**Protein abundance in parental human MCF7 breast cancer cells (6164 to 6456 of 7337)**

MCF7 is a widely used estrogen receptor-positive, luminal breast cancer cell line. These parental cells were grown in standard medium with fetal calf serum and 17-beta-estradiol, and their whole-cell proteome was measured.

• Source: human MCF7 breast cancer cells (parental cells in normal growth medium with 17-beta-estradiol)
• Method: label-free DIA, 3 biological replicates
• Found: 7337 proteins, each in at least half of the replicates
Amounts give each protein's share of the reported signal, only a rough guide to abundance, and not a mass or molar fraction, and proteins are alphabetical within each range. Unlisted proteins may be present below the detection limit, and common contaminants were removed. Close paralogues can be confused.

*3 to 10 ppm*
symbol,name
ABCA12,Glucosylceramide transporter ABCA12
ABITRAM,Protein Abitram
ABL1,Tyrosine-protein kinase ABL1
ACSS1,"Acetyl-coenzyme A synthetase 2-like, mitochondrial"
ADSS1,Adenylosuccinate synthetase isozyme 1
ANKMY2,Ankyrin repeat and MYND domain-containing protein 2
ANKRD13A,Ankyrin repeat domain-containing protein 13A
AP1S3,AP-1 complex subunit sigma-3
APAF1,Apoptotic protease-activating factor 1
ARHGDIB,Rho GDP-dissociation inhibitor 2
ARHGEF11,Rho guanine nucleotide exchange factor 11
ARMCX2,Armadillo repeat-containing X-linked protein 2
ARV1,Protein ARV1
ATM,Serine-protein kinase ATM
ATRN,Attractin
ATXN7,Ataxin-7
B3GALT6,"Beta-1,3-galactosyltransferase 6"
B4GALT3,"Beta-1,4-galactosyltransferase 3"
BAHD1,Bromo adjacent homology domain-containing 1 protein
BAP1,Ubiquitin carboxyl-terminal hydrolase BAP1
BCAP29,B-cell receptor-associated protein 29
BCL2L2,Bcl-2-like protein 2
BET1,BET1 homolog
BMAL1,Basic helix-loop-helix ARNT-like protein 1
BMP2K,BMP-2-inducible protein kinase
BNIP3,BCL2/adenovirus E1B 19 kDa protein-interacting protein 3
BRCA1,Breast cancer type 1 susceptibility protein
BSPRY,B box and SPRY domain-containing protein
C15orf61,Uncharacterized protein C15orf61
C1orf174,UPF0688 protein C1orf174
C1orf52,UPF0690 protein C1orf52
C1QTNF3,Complement C1q tumor necrosis factor-related protein 3
C6orf120,UPF0669 protein C6orf120
C6orf132,Uncharacterized protein C6orf132
CAMKK1,Calcium/calmodulin-dependent protein kinase kinase 1
CASTOR2,Cytosolic arginine sensor for mTORC1 subunit 2
CCDC174,Coiled-coil domain-containing protein 174
CCDC186,Coiled-coil domain-containing protein 186
CDC25B,M-phase inducer phosphatase 2
CDC25C,M-phase inducer phosphatase 3
CDC7,Cell division cycle 7-related protein kinase
CDK16,Cyclin-dependent kinase 16
CDK5RAP2,CDK5 regulatory subunit-associated protein 2
CDS2,Phosphatidate cytidylyltransferase 2
CENPE,Centromere-associated protein E
CENPI,Centromere protein I
CENPL,Centromere protein L
CENPQ,Centromere protein Q
CENPS,Centromere protein S
CEP76,Centrosomal protein of 76 kDa
CERS5,Ceramide synthase 5
COBL,Protein cordon-bleu
COX17,Cytochrome c oxidase copper chaperone
CPPED1,Serine/threonine-protein phosphatase CPPED1
CRCP,DNA-directed RNA polymerase III subunit RPC9
CTNNBIP1,Beta-catenin-interacting protein 1
CTSZ,Cathepsin Z
CWC25,Pre-mRNA-splicing factor CWC25 homolog
CXADR,Coxsackievirus and adenovirus receptor
CYTH2,Cytohesin-2
DCAF10,DDB1- and CUL4-associated factor 10
DCAF15,DDB1- and CUL4-associated factor 15
DCDC2,Doublecortin domain-containing protein 2
DCLK1,Serine/threonine-protein kinase DCLK1
DCLRE1B,5' exonuclease Apollo
DDHD2,Triacylglycerol hydrolase DDHD2
DENND6A,Protein DENND6A
DIAPH3,Protein diaphanous homolog 3
DOCK9,Dedicator of cytokinesis protein 9
DXO,Decapping and exoribonuclease protein
DYRK1A,Dual specificity tyrosine-phosphorylation-regulated kinase 1A
EGR3,Early growth response protein 3
EIF2AK1,Eukaryotic translation initiation factor 2-alpha kinase 1
ENTR1,Endosome-associated-trafficking regulator 1
EPB41L4B,Band 4.1-like protein 4B
EPHA1,Ephrin type-A receptor 1
ERBB3,Receptor tyrosine-protein kinase erbB-3
ERCC5,DNA excision repair protein ERCC-5
ERVK3-1,Endogenous retrovirus group K3 member 1
ETV3,ETS translocation variant 3
EVL,Ena/VASP-like protein
FA2H,Fatty acid 2-hydroxylase
FAM107B,Protein FAM107B
FAM118A,Protein FAM118A
FAM210B,"Protein FAM210B, mitochondrial"
FAM76A,Protein FAM76A
FBXL12,F-box/LRR-repeat protein 12
FHIP2B,FHF complex subunit HOOK-interacting protein 2B
FOXO3,Forkhead box protein O3
FPGT,Fucose-1-phosphate guanylyltransferase
FSD1,Fibronectin type III and SPRY domain-containing protein 1
FSIP2,Fibrous sheath-interacting protein 2
GALNT14,Polypeptide N-acetylgalactosaminyltransferase 14
GALNT4,Polypeptide N-acetylgalactosaminyltransferase 4
GAS2L1,GAS2-like protein 1
GGNBP2,Gametogenetin-binding protein 2
GPC1,Glypican-1
GPR180,Integral membrane protein GPR180
GPSM1,G-protein-signaling modulator 1
GRAMD4,GRAM domain-containing protein 4
GSTCD,Glutathione S-transferase C-terminal domain-containing protein
GZF1,GDNF-inducible zinc finger protein 1
HAUS2,HAUS augmin-like complex subunit 2
HDAC4,Histone deacetylase 4
HIRIP3,HIRA-interacting protein 3
HOMER3,Homer protein homolog 3
HROB,Homologous recombination OB-fold protein
IFT140,Intraflagellar transport protein 140 homolog
IFT20,Intraflagellar transport protein 20 homolog
IFT74,Intraflagellar transport protein 74 homolog
IGFBP5,Insulin-like growth factor-binding protein 5
IMUP,Immortalization up-regulated protein
ING1,Inhibitor of growth protein 1
INPP5K,Inositol polyphosphate 5-phosphatase K
IRX5,Iroquois-class homeodomain protein IRX-5
JADE2,E3 ubiquitin-protein ligase Jade-2
JARID2,Protein Jumonji
JMJD1C,Probable JmjC domain-containing histone demethylation protein 2C
JOSD2,Josephin-2
KATNB1,Katanin p80 WD40 repeat-containing subunit B1
KCTD10,BTB/POZ domain-containing adapter for CUL3-mediated RhoA degradation protein 3
KDM5A,Lysine-specific demethylase 5A
KDM6A,Lysine-specific demethylase 6A
KIF1A,Kinesin-like protein KIF1A
KITLG,Kit ligand
KLC4,Kinesin light chain 4
KRIT1,Krev interaction trapped protein 1
L3MBTL2,Lethal(3)malignant brain tumor-like protein 2
LAMB2,Laminin subunit beta-2
LDLRAP1,Low density lipoprotein receptor adapter protein 1
LIPT2,"Octanoyl-[acyl-carrier-protein]:protein N-octanoyltransferase LIPT2, mitochondrial"
LMBRD2,G-protein coupled receptor-associated protein LMBRD2
LMO7,LIM domain only protein 7
LRIF1,Ligand-dependent nuclear receptor-interacting factor 1
LRRN2,Leucine-rich repeat neuronal protein 2
LTO1,Protein LTO1 homolog
MAGI1,"Membrane-associated guanylate kinase, WW and PDZ domain-containing protein 1"
MAN2A2,Alpha-mannosidase 2x
MAP3K2,Mitogen-activated protein kinase kinase kinase 2
MAP3K6,Mitogen-activated protein kinase kinase kinase 6
MAP6D1,MAP6 domain-containing protein 1
MAP9,Microtubule-associated protein 9
MAPK7,Mitogen-activated protein kinase 7
MARF1,Meiosis regulator and mRNA stability factor 1
MB,Myoglobin
MBTD1,MBT domain-containing protein 1
MED21,Mediator of RNA polymerase II transcription subunit 21
MED9,Mediator of RNA polymerase II transcription subunit 9
MFSD6,Major facilitator superfamily domain-containing protein 6
MIER1,Mesoderm induction early response protein 1
MISP3,Uncharacterized protein MISP3
MKNK1,MAP kinase-interacting serine/threonine-protein kinase 1
MND1,Meiotic nuclear division protein 1 homolog
MOB1B,MOB kinase activator 1B
MRC2,C-type mannose receptor 2
MRFAP1L2,MORF4 family associated protein 1 like 2
MRTFA,Myocardin-related transcription factor A
MSX2,Homeobox protein MSX-2
MTFR1L,Mitochondrial fission regulator 1-like
MTHFR,Methylenetetrahydrofolate reductase (NADPH)
MTRES1,Mitochondrial transcription rescue factor 1
MTRF1L,"Peptide chain release factor 1-like, mitochondrial"
MYL6B,Myosin light chain 6B
NACC2,Nucleus accumbens-associated protein 2
NDE1,Nuclear distribution protein nudE homolog 1
NDFIP2,NEDD4 family-interacting protein 2
NEK3,Serine/threonine-protein kinase Nek3
NPY1R,Neuropeptide Y receptor type 1
NR2C2,Nuclear receptor subfamily 2 group C member 2
NSUN6,tRNA (cytosine(72)-C(5))-methyltransferase NSUN6
NUP42,Nucleoporin NUP42
OAS1,2'-5'-oligoadenylate synthase 1
OAS2,2'-5'-oligoadenylate synthase 2
ODF2,Outer dense fiber protein 2
OMA1,"Metalloendopeptidase OMA1, mitochondrial"
ORMDL3,ORM1-like protein 3
PBLD,Phenazine biosynthesis-like domain-containing protein
PCGF3,Polycomb group RING finger protein 3
PDLIM2,PDZ and LIM domain protein 2
PEX13,Peroxisomal membrane protein PEX13
PFKFB4,"6-phosphofructo-2-kinase/fructose-2,6-bisphosphatase 4"
PGS1,"CDP-diacylglycerol--glycerol-3-phosphate 3-phosphatidyltransferase, mitochondrial"
PHF12,PHD finger protein 12
PHF20L1,PHD finger protein 20-like protein 1
PHYH,"Phytanoyl-CoA dioxygenase, peroxisomal"
PIAS1,E3 SUMO-protein ligase PIAS1
PIGQ,Phosphatidylinositol N-acetylglucosaminyltransferase subunit Q
PIK3CA,"Phosphatidylinositol 4,5-bisphosphate 3-kinase catalytic subunit alpha isoform"
PIMREG,Protein PIMREG
PKP1,Plakophilin-1
PLEKHA1,Pleckstrin homology domain-containing family A member 1
PLEKHA7,Pleckstrin homology domain-containing family A member 7
PLEKHB2,Pleckstrin homology domain-containing family B member 2
PLEKHF1,Pleckstrin homology domain-containing family F member 1
PLEKHH3,Pleckstrin homology domain-containing family H member 3
POGLUT2,Protein O-glucosyltransferase 2
POLR2M,DNA-directed RNA polymerase II subunit GRINL1A
POMGNT1,"Protein O-linked-mannose beta-1,2-N-acetylglucosaminyltransferase 1"
PPP1R18,Phostensin
PTPRA,Receptor-type tyrosine-protein phosphatase alpha
PTPRJ,Receptor-type tyrosine-protein phosphatase eta
RAB39B,Ras-related protein Rab-39B
RAB40C,Ras-related protein Rab-40C
RABL2A/RABL2B,Rab-like protein 2A
RAPGEFL1,Rap guanine nucleotide exchange factor-like 1
RBBP8NL,RBBP8 N-terminal-like protein
RBCK1,RanBP-type and C3HC4-type zinc finger-containing protein 1
RFXAP,Regulatory factor X-associated protein
RHBDF2,Inactive rhomboid protein 2
RHOBTB3,Rho-related BTB domain-containing protein 3
RIPOR1,Rho family-interacting cell polarization regulator 1
RNASEL,2-5A-dependent ribonuclease
RNF138,E3 ubiquitin-protein ligase RNF138
RNF149,E3 ubiquitin-protein ligase RNF149
RPAIN,RPA-interacting protein
RRAGA,Ras-related GTP-binding protein A
RTL8A,Retrotransposon Gag-like protein 8A
SARAF,Store-operated calcium entry-associated regulatory factor
SASS6,Spindle assembly abnormal protein 6 homolog
SATB2,DNA-binding protein SATB2
SCAI,Protein SCAI
SCAP,Sterol regulatory element-binding protein cleavage-activating protein
SCD5,Stearoyl-CoA desaturase 5
SENP1,Sentrin-specific protease 1
SERINC1,Serine incorporator 1
SERINC5,Serine incorporator 5
SERPINB9,Serpin B9
SESN2,Sestrin-2
SETMAR,Histone-lysine N-methyltransferase SETMAR
SH2D4A,SH2 domain-containing protein 4A
SH3BP5L,SH3 domain-binding protein 5-like
SIN3B,Paired amphipathic helix protein Sin3b
SLC20A1,Sodium-dependent phosphate transporter 1
SLC25A18,Mitochondrial glutamate carrier 2
SLC25A36,Solute carrier family 25 member 36
SLC30A6,Zinc transporter 6
SLC35A3,UDP-N-acetylglucosamine transporter
SLC41A3,Solute carrier family 41 member 3
SLC7A11,Cystine/glutamate transporter
SMARCAL1,SWI/SNF-related matrix-associated actin-dependent regulator of chromatin subfamily A-like protein 1
SMPD2,Sphingomyelin phosphodiesterase 2
SNX18,Sorting nexin-18
SPIN4,Spindlin-4
ST7,Suppressor of tumorigenicity 7 protein
STAT6,Signal transducer and activator of transcription 6
STK38L,Serine/threonine-protein kinase 38-like
SUFU,Suppressor of fused homolog
SUOX,"Sulfite oxidase, mitochondrial"
TBX2,T-box transcription factor TBX2
TCEA2,Transcription elongation factor A protein 2
TCEAL1,Transcription elongation factor A protein-like 1
TCP11L1,T-complex protein 11-like protein 1
TDRD1,Tudor domain-containing protein 1
TENM3,Teneurin-3
TJAP1,Tight junction-associated protein 1
TMEM164,Transmembrane protein 164
TMEM181,Transmembrane protein 181
TMEM222,Transmembrane protein 222
TNRC6A,Trinucleotide repeat-containing gene 6A protein
TNRC6C,Trinucleotide repeat-containing gene 6C protein
TRAF4,TNF receptor-associated factor 4
TRAPPC13,Trafficking protein particle complex subunit 13
TRIM36,E3 ubiquitin-protein ligase TRIM36
TRIM4,E3 ubiquitin-protein ligase TRIM4
TSC22D2,TSC22 domain family protein 2
TSEN2,tRNA-splicing endonuclease subunit Sen2
TSKU,Tsukushi
TTC38,Tetratricopeptide repeat protein 38
TUBD1,Tubulin delta chain
TUBGCP6,Gamma-tubulin complex component 6
TVP23B,Golgi apparatus membrane protein TVP23 homolog B
TWNK,Twinkle mtDNA helicase
UBA52,Ubiquitin-ribosomal protein eL40 fusion protein
UBTD2,Ubiquitin domain-containing protein 2
UTRN,Utrophin
UVRAG,UV radiation resistance-associated gene protein
VAMP4,Vesicle-associated membrane protein 4
VMA21,Vacuolar ATPase assembly integral membrane protein VMA21
VNN1,Pantetheinase
VPS35L,VPS35 endosomal protein-sorting factor-like
VPS37B,Vacuolar protein sorting-associated protein 37B
WASF1,Actin-binding protein WASF1
ZBTB7B,Zinc finger and BTB domain-containing protein 7B
ZDHHC21,Palmitoyltransferase ZDHHC21
ZDHHC6,Palmitoyltransferase ZDHHC6
ZFYVE1,Zinc finger FYVE domain-containing protein 1
ZNF131,Zinc finger protein 131
ZNF22,Zinc finger protein 22
ZNF385B,Zinc finger protein 385B
ZNF451,E3 SUMO-protein ligase ZNF451
ZNF460,Zinc finger protein 460
ZNF496,Zinc finger protein 496
ZNF511,Zinc finger protein 511